## Oryza sativa Os09g0407950, Os09g0407950 protein

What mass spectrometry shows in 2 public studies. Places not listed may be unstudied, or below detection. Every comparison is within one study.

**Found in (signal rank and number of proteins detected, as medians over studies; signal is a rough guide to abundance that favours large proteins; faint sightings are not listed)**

- shoot: rank 960 of 4300 (1 study)
- shoot (Oryza sativa with Rhizoctonia solani): rank 980 of 4300 (1 study)
- seedling: rank 2800 of 4200 (1 study)

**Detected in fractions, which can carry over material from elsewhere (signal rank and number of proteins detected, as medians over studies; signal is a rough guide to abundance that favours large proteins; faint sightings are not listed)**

- shoot, extracellular vesicles (Oryza sativa with Rhizoctonia solani): rank 370 of 3300 (1 study)
- shoot, extracellular vesicles: rank 440 of 3900 (1 study)